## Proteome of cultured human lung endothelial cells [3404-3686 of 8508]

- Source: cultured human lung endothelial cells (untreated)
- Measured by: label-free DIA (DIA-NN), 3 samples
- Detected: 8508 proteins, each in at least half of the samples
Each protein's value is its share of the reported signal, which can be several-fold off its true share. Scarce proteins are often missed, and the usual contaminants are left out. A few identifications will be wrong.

PIH1D1 (PIH1 domain-containing protein 1): 26 ppm; PEAR1 (Platelet endothelial aggregation receptor 1): 26 ppm; ERCC2 (General transcription and DNA repair factor IIH helicase subunit XPD): 26 ppm; MRPL49 (Large ribosomal subunit protein mL49): 26 ppm; SERF2 (Small EDRK-rich factor 2): 26 ppm; ACOX3 (Peroxisomal acyl-coenzyme A oxidase 3): 26 ppm; AKAP9 (A-kinase anchor protein 9): 26 ppm; UBE2Q1 (Ubiquitin-conjugating enzyme E2 Q1): 26 ppm; TBRG4 (FAST kinase domain-containing protein 4): 26 ppm; NELFCD (Negative elongation factor C/D): 26 ppm.
OSBPL3 (Oxysterol-binding protein-related protein 3): 26 ppm; STX3 (Syntaxin-3): 26 ppm; ZNF512 (Zinc finger protein 512): 26 ppm; NARF (Nuclear prelamin A recognition factor): 26 ppm; NAT14 (Probable N-acetyltransferase 14): 26 ppm; SDHC (Succinate dehydrogenase cytochrome b560 subunit, mitochondrial): 26 ppm; WDR33 (pre-mRNA 3' end processing protein WDR33): 26 ppm; RGL2 (Ral guanine nucleotide dissociation stimulator-like 2): 26 ppm; MAPK9 (Mitogen-activated protein kinase 9): 26 ppm; BLOC1S3 (Biogenesis of lysosome-related organelles complex 1 subunit 3): 26 ppm.
MKRN2 (E3 ubiquitin-protein ligase makorin-2): 26 ppm; PDE2A (cGMP-dependent 3',5'-cyclic phosphodiesterase): 26 ppm; PAM16 (Mitochondrial import inner membrane translocase subunit TIM16): 26 ppm; GTF3C5 (General transcription factor 3C polypeptide 5): 26 ppm; FADD (FAS-associated death domain protein): 26 ppm; SHROOM2 (Protein Shroom2): 26 ppm; AGPAT2 (1-acyl-sn-glycerol-3-phosphate acyltransferase beta): 26 ppm; PAF1 (RNA polymerase II-associated factor 1 homolog): 26 ppm; GADD45GIP1 (Large ribosomal subunit protein mL64): 26 ppm; NOTCH1 (Neurogenic locus notch homolog protein 1): 26 ppm.
GATAD2A (Transcriptional repressor p66-alpha): 26 ppm; PTX3 (Pentraxin-related protein PTX3): 26 ppm; EMC2 (ER membrane protein complex subunit 2): 26 ppm; SMARCC1 (SWI/SNF complex subunit SMARCC1): 26 ppm; SMARCB1 (SWI/SNF-related matrix-associated actin-dependent regulator of chromatin subfamily B member 1): 26 ppm; CRBN (Protein cereblon): 26 ppm; SMC2 (Structural maintenance of chromosomes protein 2): 26 ppm; BAD (Bcl2-associated agonist of cell death): 26 ppm; DIPK2B (Divergent protein kinase domain 2B): 26 ppm; POLR1A (DNA-directed RNA polymerase I subunit RPA1): 26 ppm.
PI4K2A (Phosphatidylinositol 4-kinase type 2-alpha): 26 ppm; ITM2B (Integral membrane protein 2B): 26 ppm; TMEM106B (Transmembrane protein 106B): 26 ppm; WDR44 (WD repeat-containing protein 44): 26 ppm; EMC10 (ER membrane protein complex subunit 10): 26 ppm; ATXN3 (Ataxin-3): 26 ppm; DHX8 (ATP-dependent RNA helicase DHX8): 26 ppm; LSM2 (U6 snRNA-associated Sm-like protein LSm2): 26 ppm; HSDL1 (Inactive hydroxysteroid dehydrogenase-like protein 1): 26 ppm; AFAP1L1 (Actin filament-associated protein 1-like 1): 26 ppm.
UBR5 (E3 ubiquitin-protein ligase UBR5): 26 ppm; INTS10 (Integrator complex subunit 10): 26 ppm; NOC3L (Nucleolar complex protein 3 homolog): 26 ppm; SAAL1 (Protein SAAL1): 26 ppm; STAU2 (Double-stranded RNA-binding protein Staufen homolog 2): 26 ppm; GLIPR2 (Golgi-associated plant pathogenesis-related protein 1): 25 ppm; MFSD1 (Lysosomal dipeptide transporter MFSD1): 25 ppm; MRPS5 (Small ribosomal subunit protein uS5m): 25 ppm; MLKL (Mixed lineage kinase domain-like protein): 25 ppm; SLAIN2 (SLAIN motif-containing protein 2): 25 ppm.
SLC30A1 (Proton-coupled zinc antiporter SLC30A1): 25 ppm; PLEKHF2 (Pleckstrin homology domain-containing family F member 2): 25 ppm; RBM15 (RNA-binding protein 15): 25 ppm; ZC3H14 (Zinc finger CCCH domain-containing protein 14): 25 ppm; DCHS1 (Protocadherin-16): 25 ppm; FUNDC2 (FUN14 domain-containing protein 2): 25 ppm; AK9 (Adenylate kinase 9): 25 ppm; GPD1L (Glycerol-3-phosphate dehydrogenase 1-like protein): 25 ppm; PDHX (Pyruvate dehydrogenase protein X component, mitochondrial): 25 ppm; GTF2F2 (General transcription factor IIF subunit 2): 25 ppm.
ATP6V1F (V-type proton ATPase subunit F): 25 ppm; ATG5 (Autophagy protein 5): 25 ppm; ZFYVE1 (Zinc finger FYVE domain-containing protein 1): 25 ppm; CNOT9 (CCR4-NOT transcription complex subunit 9): 25 ppm; ARHGAP24 (Rho GTPase-activating protein 24): 25 ppm; GIMAP5 (GTPase IMAP family member 5): 25 ppm; UBE4B (Ubiquitin conjugation factor E4 B): 25 ppm; ARHGEF12 (Rho guanine nucleotide exchange factor 12): 25 ppm; SRPK2 (SRSF protein kinase 2): 25 ppm; RAB4A (Ras-related protein Rab-4A): 25 ppm.
FKBP15 (FK506-binding protein 15): 25 ppm; COMMD3 (COMM domain-containing protein 3): 25 ppm; AGFG2 (Arf-GAP domain and FG repeat-containing protein 2): 25 ppm; KIF3B (Kinesin-like protein KIF3B): 25 ppm; INPPL1 (Phosphatidylinositol 3,4,5-trisphosphate 5-phosphatase 2): 25 ppm; BST1 (ADP-ribosyl cyclase/cyclic ADP-ribose hydrolase 2): 25 ppm; PHAX (Phosphorylated adapter RNA export protein): 25 ppm; SPG21 (Maspardin): 25 ppm; PEDS1 (Plasmanylethanolamine desaturase 1): 25 ppm; NCDN (Neurochondrin): 25 ppm.
ARHGEF10 (Rho guanine nucleotide exchange factor 10): 25 ppm; RPL26L1 (Ribosomal protein uL24-like): 25 ppm; FXN (Frataxin, mitochondrial): 25 ppm; EDIL3 (EGF-like repeat and discoidin I-like domain-containing protein 3): 25 ppm; NOC4L (Nucleolar complex protein 4 homolog): 25 ppm; SMC4 (Structural maintenance of chromosomes protein 4): 25 ppm; SOAT1 (Sterol O-acyltransferase 1): 25 ppm; CRELD1 (Protein disulfide isomerase CRELD1): 25 ppm; PPP3CC (Serine/threonine-protein phosphatase 2B catalytic subunit gamma isoform): 25 ppm; FBXO7 (F-box only protein 7): 25 ppm.
MED15 (Mediator of RNA polymerase II transcription subunit 15): 25 ppm; THOC6 (THO complex subunit 6): 25 ppm; CWF19L1 (CWF19-like protein 1): 25 ppm; RABEP2 (Rab GTPase-binding effector protein 2): 25 ppm; NELFE (Negative elongation factor E): 25 ppm; TIMM10 (Mitochondrial import inner membrane translocase subunit Tim10): 25 ppm; ABHD16A (Phosphatidylserine lipase ABHD16A): 25 ppm; TIMM22 (Mitochondrial import inner membrane translocase subunit Tim22): 25 ppm; LARP7 (La-related protein 7): 25 ppm; LIN7A/LIN7C (Protein lin-7 homolog A): 25 ppm.
SREK1 (Splicing regulatory glutamine/lysine-rich protein 1): 25 ppm; CDC27 (Cell division cycle protein 27 homolog): 25 ppm; MYO1F/MYO1E (Unconventional myosin-If): 25 ppm; CLASP1 (CLIP-associating protein 1): 25 ppm; XAB2 (Pre-mRNA-splicing factor SYF1): 25 ppm; TAF2 (Transcription initiation factor TFIID subunit 2): 25 ppm; FTO (Alpha-ketoglutarate-dependent dioxygenase FTO): 25 ppm; TRAPPC4 (Trafficking protein particle complex subunit 4): 25 ppm; TSC2 (Tuberin): 25 ppm; MAOA (Amine oxidase [flavin-containing] A): 25 ppm.
RPRD1B (Regulation of nuclear pre-mRNA domain-containing protein 1B): 25 ppm; MAP4K5 (Mitogen-activated protein kinase kinase kinase kinase 5): 25 ppm; COG7 (Conserved oligomeric Golgi complex subunit 7): 25 ppm; GHITM (Growth hormone-inducible transmembrane protein): 25 ppm; TMX2 (Thioredoxin-related transmembrane protein 2): 25 ppm; INTS5 (Integrator complex subunit 5): 25 ppm; LIMCH1 (LIM and calponin homology domains-containing protein 1): 25 ppm; STEAP3 (Metalloreductase STEAP3): 25 ppm; NT5C2 (Cytosolic purine 5'-nucleotidase): 25 ppm; UBXN7 (UBX domain-containing protein 7): 25 ppm.
COMMD7 (COMM domain-containing protein 7): 25 ppm; DCK (Deoxycytidine kinase): 25 ppm; CENPV (Centromere protein V): 25 ppm; PRPSAP1 (Phosphoribosyl pyrophosphate synthase-associated protein 1): 25 ppm; SUPV3L1 (ATP-dependent RNA helicase SUPV3L1, mitochondrial): 25 ppm; ZNF579 (Zinc finger protein 579): 25 ppm; LMO7 (LIM domain only protein 7): 25 ppm; TNS3 (Tensin-3): 25 ppm; PPOX (Protoporphyrinogen oxidase): 25 ppm; RNF14 (E3 ubiquitin-protein ligase RNF14): 25 ppm.
NFKB1 (Nuclear factor NF-kappa-B p105 subunit): 25 ppm; NBDY (Negative regulator of P-body association): 25 ppm; ADISSP (Adipose-secreted signaling protein): 25 ppm; AFAP1 (Actin filament-associated protein 1): 25 ppm; POGLUT2 (Protein O-glucosyltransferase 2): 25 ppm; PRKCH (Protein kinase C eta type): 25 ppm; ITPR2 (Inositol 1,4,5-trisphosphate-gated calcium channel ITPR2): 25 ppm; PTGFRN (Prostaglandin F2 receptor negative regulator): 24 ppm; KCTD5 (BTB/POZ domain-containing protein KCTD5): 24 ppm; PNKP (Bifunctional polynucleotide phosphatase/kinase): 24 ppm.
SNX17 (Sorting nexin-17): 24 ppm; RRP1B (Ribosomal RNA processing protein 1 homolog B): 24 ppm; PARN (Poly(A)-specific ribonuclease PARN): 24 ppm; SIRT2 (NAD-dependent protein deacetylase sirtuin-2): 24 ppm; SLC37A3 (Sugar phosphate exchanger 3): 24 ppm; RBM5 (RNA-binding protein 5): 24 ppm; MRC2 (C-type mannose receptor 2): 24 ppm; RAB29 (Ras-related protein Rab-7L1): 24 ppm; CMTM3 (CKLF-like MARVEL transmembrane domain-containing protein 3): 24 ppm; ELP1 (Elongator complex protein 1): 24 ppm.
SUPT6H (Transcription elongation factor SPT6): 24 ppm; EIF1AY/EIF1AX (Eukaryotic translation initiation factor 1A, Y-chromosomal): 24 ppm; HSD17B8 ((3R)-3-hydroxyacyl-CoA dehydrogenase): 24 ppm; CLPTM1L (Lipid scramblase CLPTM1L): 24 ppm; MMUT (Methylmalonyl-CoA mutase, mitochondrial): 24 ppm; TIMM8B (Mitochondrial import inner membrane translocase subunit Tim8 B): 24 ppm; PTRH1 (Peptidyl-tRNA hydrolase): 24 ppm; NEDD4L (E3 ubiquitin-protein ligase NEDD4-like): 24 ppm; DCAF7 (DDB1- and CUL4-associated factor 7): 24 ppm; NTN4 (Netrin-4): 24 ppm.
MYZAP (Myocardial zonula adherens protein): 24 ppm; OPTN (Optineurin): 24 ppm; LYAR (Cell growth-regulating nucleolar protein): 24 ppm; GGA3 (ADP-ribosylation factor-binding protein GGA3): 24 ppm; PDCL3 (Phosducin-like protein 3): 24 ppm; POLR1G (DNA-directed RNA polymerase I subunit RPA34): 24 ppm; ALDOC (Fructose-bisphosphate aldolase C): 24 ppm; MICALL1 (MICAL-like protein 1): 24 ppm; CCDC134 (Coiled-coil domain-containing protein 134): 24 ppm; RHOJ (Rho-related GTP-binding protein RhoJ): 24 ppm.
ADNP (Activity-dependent neuroprotector homeobox protein): 24 ppm; ALG1 (Chitobiosyldiphosphodolichol beta-mannosyltransferase): 24 ppm; ANKRD17 (Ankyrin repeat domain-containing protein 17): 24 ppm; NRCAM (Neuronal cell adhesion molecule): 24 ppm; MXRA7 (Matrix-remodeling-associated protein 7): 24 ppm; CYP51A1 (Lanosterol 14-alpha demethylase): 24 ppm; SLC35A4 (SLC35A4 upstream open reading frame protein): 24 ppm; IRAK3 (Interleukin-1 receptor-associated kinase 3): 24 ppm; TFB1M (Dimethyladenosine transferase 1, mitochondrial): 24 ppm; FGF2 (Fibroblast growth factor 2): 24 ppm.
ITFG1 (T-cell immunomodulatory protein): 24 ppm; COX20 (Cytochrome c oxidase assembly protein COX20, mitochondrial): 24 ppm; LLPH (Protein LLP homolog): 24 ppm; ZC3HC1 (Zinc finger C3HC-type protein 1): 24 ppm; FLRT2 (Leucine-rich repeat transmembrane protein FLRT2): 24 ppm; TLE5 (TLE family member 5): 24 ppm; SMYD3 (Histone-lysine N-methyltransferase SMYD3): 24 ppm; HDHD2 (Haloacid dehalogenase-like hydrolase domain-containing protein 2): 24 ppm; NUDT3 (Diphosphoinositol polyphosphate phosphohydrolase 1): 24 ppm; BROX (BRO1 domain-containing protein BROX): 24 ppm.
ELP3 (Elongator complex protein 3): 24 ppm; HDAC7 (Histone deacetylase 7): 24 ppm; LACTB (Serine beta-lactamase-like protein LACTB, mitochondrial): 24 ppm; PPT2 (Lysosomal thioesterase PPT2): 24 ppm; LANCL2 (LanC-like protein 2): 24 ppm; SLC2A3 (Solute carrier family 2, facilitated glucose transporter member 3): 24 ppm; NOP53 (Ribosome biogenesis protein NOP53): 24 ppm; MTMR9 (Myotubularin-related protein 9): 24 ppm; AMDHD2 (N-acetylglucosamine-6-phosphate deacetylase): 24 ppm; RIGI (Antiviral innate immune response receptor RIG-I): 24 ppm.
CHMP2B (Charged multivesicular body protein 2b): 24 ppm; CORO2B (Coronin-2B): 24 ppm; YTHDF1 (YTH domain-containing family protein 1): 24 ppm; COL6A2 (Collagen alpha-2(VI) chain): 24 ppm; PIP4K2A (Phosphatidylinositol 5-phosphate 4-kinase type-2 alpha): 24 ppm; LGALS8 (Galectin-8): 24 ppm; CLASP2 (CLIP-associating protein 2): 24 ppm; CLPB (Mitochondrial disaggregase): 24 ppm; NTAN1 (Protein N-terminal asparagine amidohydrolase): 24 ppm; ZDHHC5 (Palmitoyltransferase ZDHHC5): 24 ppm.
TELO2 (Telomere length regulation protein TEL2 homolog): 24 ppm; SIDT2 (SID1 transmembrane family member 2): 24 ppm; IKBKB (Inhibitor of nuclear factor kappa-B kinase subunit beta): 24 ppm; HS2ST1 (Heparan sulfate 2-O-sulfotransferase 1): 24 ppm; MGARP (Protein MGARP): 24 ppm; TRIM47 (E3 ubiquitin-protein ligase TRIM47): 24 ppm; VCAN (Versican core protein): 24 ppm; COG2 (Conserved oligomeric Golgi complex subunit 2): 24 ppm; PRPF38B (Pre-mRNA-splicing factor 38B): 24 ppm; WDR48 (WD repeat-containing protein 48): 24 ppm.
SPOCK1 (Testican-1): 24 ppm; RIT1 (GTP-binding protein Rit1): 24 ppm; YTHDC1 (YTH domain-containing protein 1): 23 ppm; WDR37 (WD repeat-containing protein 37): 23 ppm; PPIG (Peptidyl-prolyl cis-trans isomerase G): 23 ppm; DIMT1 (Dimethyladenosine transferase): 23 ppm; ZMIZ2/ZMIZ1 (Zinc finger MIZ domain-containing protein 2): 23 ppm; NELFB (Negative elongation factor B): 23 ppm; AKAP8L (A-kinase anchor protein 8-like): 23 ppm; SARS2 (Serine--tRNA ligase, mitochondrial): 23 ppm.
PI4KA (Phosphatidylinositol 4-kinase alpha): 23 ppm; AVEN (Cell death regulator Aven): 23 ppm; STRN3 (Striatin-3): 23 ppm; TBK1 (Serine/threonine-protein kinase TBK1): 23 ppm; CALCOCO2 (Calcium-binding and coiled-coil domain-containing protein 2): 23 ppm; HERC1 (Probable E3 ubiquitin-protein ligase HERC1): 23 ppm; RTL8C/RTL8A (Retrotransposon Gag-like protein 8C): 23 ppm; STK25 (Serine/threonine-protein kinase 25): 23 ppm; AGPAT5 (1-acyl-sn-glycerol-3-phosphate acyltransferase epsilon): 23 ppm; MRM3 (rRNA methyltransferase 3, mitochondrial): 23 ppm.
CUTC (Copper homeostasis protein cutC homolog): 23 ppm; COL6A1 (Collagen alpha-1(VI) chain): 23 ppm; COL5A2 (Collagen alpha-2(V) chain): 23 ppm; UBQLN4 (Ubiquilin-4): 23 ppm; CC2D1A (Coiled-coil and C2 domain-containing protein 1A): 23 ppm; TRIAP1 (TP53-regulated inhibitor of apoptosis 1): 23 ppm; LIPA (Lysosomal acid lipase/cholesteryl ester hydrolase): 23 ppm; NECTIN1 (Nectin-1): 23 ppm; TSC22D3 (TSC22 domain family protein 3): 23 ppm; IDI1 (Isopentenyl-diphosphate Delta-isomerase 1): 23 ppm.
PALD1 (Paladin): 23 ppm; RBM26 (RNA-binding protein 26): 23 ppm; HDDC3 (Guanosine-3',5'-bis(diphosphate) 3'-pyrophosphohydrolase MESH1): 23 ppm; DHCR24 (Delta(24)-sterol reductase): 23 ppm; SELENOS (Selenoprotein S): 23 ppm; CARD8 (Caspase recruitment domain-containing protein 8): 23 ppm; GRK5 (G protein-coupled receptor kinase 5): 23 ppm; PPP6R2 (Serine/threonine-protein phosphatase 6 regulatory subunit 2): 23 ppm; DIP2A (Disco-interacting protein 2 homolog A): 23 ppm; GNG5 (Guanine nucleotide-binding protein G(I)/G(S)/G(O) subunit gamma-5): 23 ppm.
SPAG7 (Sperm-associated antigen 7): 23 ppm; BNIP1 (Vesicle transport protein SEC20): 23 ppm; TIMM9 (Mitochondrial import inner membrane translocase subunit Tim9): 23 ppm; FUT11 (GDP-fucose protein O-fucosyltransferase 4): 23 ppm; PDS5B (Sister chromatid cohesion protein PDS5 homolog B): 23 ppm; TPRG1L (Tumor protein p63-regulated gene 1-like protein): 23 ppm; ACAP2 (Arf-GAP with coiled-coil, ANK repeat and PH domain-containing protein 2): 23 ppm; ZFYVE19 (Abscission/NoCut checkpoint regulator): 23 ppm; MAP2K6 (Dual specificity mitogen-activated protein kinase kinase 6): 23 ppm; MBD2 (Methyl-CpG-binding domain protein 2): 23 ppm.
YIPF3 (Protein YIPF3): 23 ppm; CUL4A (Cullin-4A): 23 ppm; QRICH1 (Transcriptional regulator QRICH1): 23 ppm.